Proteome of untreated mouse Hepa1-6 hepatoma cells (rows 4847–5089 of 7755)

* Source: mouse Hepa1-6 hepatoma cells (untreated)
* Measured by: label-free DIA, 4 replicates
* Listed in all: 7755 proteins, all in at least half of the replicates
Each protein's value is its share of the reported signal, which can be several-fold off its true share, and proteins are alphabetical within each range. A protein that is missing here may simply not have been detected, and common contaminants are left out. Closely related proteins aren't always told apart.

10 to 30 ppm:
* Abraxas1
* Acy1
* Acy3
* Adat3
* Aftph
* Alg9
* Anapc16
* Ankrd40
* Anks1a
* Aptx
* Arrb2
* Asf1a
* Atg12
* Atpaf2
* B4galt3
* B4gat1
* B9d1
* Bcap29
* C1galt1c1
* Ccdc86
* Ccna2
* Cd151
* Cdca8
* Cdk13
* Cenpc
* Cenpe
* Cggbp1
* Champ1
* Chd1l
* Chtf18
* Clasp1
* Clk2
* Cnep1r1
* Cnnm4
* Cnot6
* Coa6
* Ctdp1
* Ctdsp2
* Cwf19l1
* Dcun1d5
* Dda1
* Ddc
* Derpc
* Dhps
* Dnajb12
* Dnajb2
* Donson
* Dtnb
* Dus2
* Dvl2
* Elf2
* Elp6
* Eml3
* Endog
* Erbin
* Erg28
* Extl2
* Fam168a
* Fam32a
* Fbxo38
* Fbxo9
* Fem1b
* Flvcr1
* Fosl2
* Ftsj1
* Gabpb2
* Gatc
* Gins2
* Gins3
* Glrx
* Gpatch4
* Gps2
* Gsta3
* Gtf2ird1
* Gzf1
* Hbs1l
* Hltf
* Hrob
* Hsd17b8
* Hsdl1
* Igsf8
* Ints2
* Iqce
* Irf2bpl
* Irf3
* Isg15
* Itpripl2
* Jade2
* Kdelr1
* Kdelr3
* Keap1
* Kif3b
* Kri1
* Lgr5
* Limd1
* Lmbrd2
* Lrrc8c
* Mapk8
* Max
* Med13
* Med23
* Melk
* Mga
* Micu1
* Mien1
* Mllt11
* Morf4l2
* Mrm3
* Mrpl27
* Mrpl54
* Msh3
* Msrb3
* Mtco1
* Mus81
* Myd88
* Mzt2
* Ncdn
* Ndrg3
* Ngly1
* Nid1
* Nkap
* Nlrc4
* Noa1
* Nop53
* Notch2
* Nrf1
* Nucks1
* Nudt12
* Osbpl8
* P2rx7
* Pacc1
* Padi3
* Parp12
* Pbxip1
* Pdf
* Pex16
* Pik3r1
* Plat
* Plbd2
* Plcb1
* Polk
* Polr3k
* Pomp
* Pou2f1
* Prpf18
* Psmc3ip
* Ptpn12
* Ptrhd1
* Pxk
* Q8VCE4, Uncharacterized protein C9orf40 homolog
* Q9D7E4, UPF0449 protein C19orf25 homolog
* Rab8b
* Ranbp10
* Rbck1
* Rbm47
* Rcor1
* Rhod
* Rimoc1
* Rnf149
* Rnf34
* Rnpc3
* Robo1
* Romo1
* Rpf1
* Rpusd3
* Sbf1
* Sdc4
* Sdhaf4
* Selenos
* Senp7
* Septin5
* Sgf29
* Sgsm3
* Sh3bp5l
* Shroom2
* Sirt7
* Ska1
* Slc25a28
* Slc35a2
* Slc7a7
* Slu7
* Smurf2
* Snx30
* Spag5
* Spout1
* Spred1
* Ssbp3
* St3gal1
* Stim2
* Stx17
* Surf6
* Syvn1
* Tada2a
* Taf3
* Tango6
* Tapbpl
* Tbc1d1
* Tbc1d13
* Tbc1d20
* Tbc1d5
* Tbc1d9b
* Tdg
* Tdrd3
* Tex264
* Tfb2m
* Tgoln1
* Them4
* Tigit
* Tk1
* Tmbim1
* Tmem102
* Tmem120b
* Tmem160
* Tnfaip3
* Tnks
* Tor2a
* Tp53
* Tpmt
* Trub1
* Tsc2
* Ttc4
* Ttyh2
* Twf2
* Txndc15
* Txnrd3
* Uevld
* Urm1
* Usp12
* Vhl
* Vldlr
* Vps13b
* Vps33b
* Vps37a
* Xpc
* Yes1
* Ypel5
* Zc3h4
* Zdhhc17
* Zfp292
* Zmiz1
* Znf219
* Znhit2
* Zwilch